# Leucine-rich repeat transmembrane protein CCDC168 (CCDC168) in Homo sapiens

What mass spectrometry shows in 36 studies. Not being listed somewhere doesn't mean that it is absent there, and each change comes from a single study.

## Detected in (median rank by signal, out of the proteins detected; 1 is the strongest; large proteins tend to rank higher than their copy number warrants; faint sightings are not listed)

* high-grade glioma — no. 410 of 4600 (1 study)
* hepatocyte spheroids — no. 410 of 3200 (1 study)
* SW1990 cells — no. 820 of 7000 (1 study)
* IMR-32 cells — no. 810 of 3200 (1 study)
* skull — no. 1600 of 5100 (1 study)
* vertebra — no. 1700 of 5700 (1 study)
* Mast97 cells — no. 2400 of 8700 (1 study)
* MAST109 cells — no. 2400 of 8700 (1 study)
* A549 cells (Homo sapiens with Influenza B virus) — no. 1900 of 5300 (1 study)
* heart left ventricle — no. 1400 of 2500 (1 study)
* pelvis — no. 2100 of 5400 (1 study)
* KCNR cells — no. 2700 of 8700 (1 study)
* intermediate monocytes — no. 1900 of 4100 (1 study)
* vertebra bone marrow — no. 2400 of 5400 (1 study)
* sperm — no. 2100 of 4000 (5 studies, 1000 to 3600)
* N/TERT-1 keratinocytes — no. 2700 of 6900 (1 study)
* liver spheroids — no. 2600 of 5900 (1 study)
* cortical organoids — no. 2500 of 4900 (1 study)
* cancer cell lines — no. 3200 of 7300 (1 study)
* pelvis bone marrow — no. 2800 of 5500 (1 study)
* carotid atherosclerotic plaque — no. 2700 of 4400 (1 study)
* hepatocytes — no. 3000 of 5200 (1 study)
* craniopharyngioma — no. 2500 of 3600 (1 study)
* MRC-5 cells — no. 3400 of 5900 (1 study)
* liver metastasis — no. 3700 of 7000 (1 study)
* MRC-5 cells (Homo sapiens with Simian adenovirus Y25 with Severe acute respiratory syndrome coronavirus 2) — no. 3900 of 5900 (1 study)
* BT-549 cells — no. 4400 of 7000 (1 study)
* iPSC-derived macrophages — no. 5100 of 9100 (1 study)
* iPSC-derived cardiomyocytes — no. 4200 of 6000 (1 study)
* A549 cells (Homo sapiens with Simian adenovirus Y25 with Severe acute respiratory syndrome coronavirus 2) — no. 4400 of 6400 (1 study)
* HEK293T cells — no. 5200 of 7800 (1 study)

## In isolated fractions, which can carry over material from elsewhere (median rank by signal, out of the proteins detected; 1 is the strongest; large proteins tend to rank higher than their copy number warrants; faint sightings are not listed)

* HEK293T cells, lysosomes — no. 760 of 2700 (1 study)

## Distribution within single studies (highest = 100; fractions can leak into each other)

* biliary tract cancer cell lines 100, upper aerodigestive tract cancer cell lines 75, urinary tract cancer cells 64, liver cancer cell lines 60, down to central nervous system cancer cell lines 41
* SW1990 cells 100, MIA PaCa-2 cells 5, PANC-1 cells 2, HPAC cells 2, down to AsPC-1 cells 1

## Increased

* Barrett's esophagus vs normal esophagus — esophageal biopsies from humans — 1.8× (n=5)
* vvDD-IL15 vaccinia virus infection vs mock — human PANC-1 pancreatic carcinoma cells — 1.8× (n=4)
* vvDD-IL2 vaccinia virus infection vs mock — human PANC-1 pancreatic carcinoma cells — 2.1× (n=4)

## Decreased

* LYSET knockout vs wild type — lysosomes purified from human HEK293T cells — 4.8× (n=3)
* IFN-γ (24 h) vs no IFN-γ, both with negative control siRNA — human NCI-H1944 lung adenocarcinoma cells — 1.7× (n=3)
* day 21 neural stem cells vs day 0 iPSCs — 3D neural stem cell spheroids derived from human SBAD2 iPSCs by neural induction vs human SBAD2 induced pluripotent stem cells — 1.5× (n=5)
* enlarged cells vs contact-inhibited cells, both in palbociclib for 6 days — human RPE1 cells arrested in G1 with palbociclib — 1.4× (n=3)
* prostratin vs untreated — human U1 promonocytic cells latently infected with HIV-1 — 1.8× (n=3)

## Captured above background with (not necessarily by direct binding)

* with hydroxylamine vs without hydroxylamine — acyl-biotin exchange pull-downs from human HEK293T cells — quantified only in with hydroxylamine (n=2)